CL 64:4

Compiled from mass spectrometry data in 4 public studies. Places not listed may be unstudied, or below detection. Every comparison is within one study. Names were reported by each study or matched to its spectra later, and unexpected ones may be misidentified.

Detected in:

  eggs (Aedes albopictus) | 1 study
  Huh7 cells (Homo sapiens) | 1 study
  BT-549 cells (Homo sapiens) | 1 study
  cultured cells (Streptococcus pyogenes) | 1 study

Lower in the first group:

  FabT mutant vs wild type, grown in THY — Streptococcus pyogenes M28PF1 cultures in THY medium — 9.5× (n=4)
  FabT mutant vs wild type, grown in THY-Tween — Streptococcus pyogenes M28PF1 cultures in THY-Tween medium — 10× (n=4)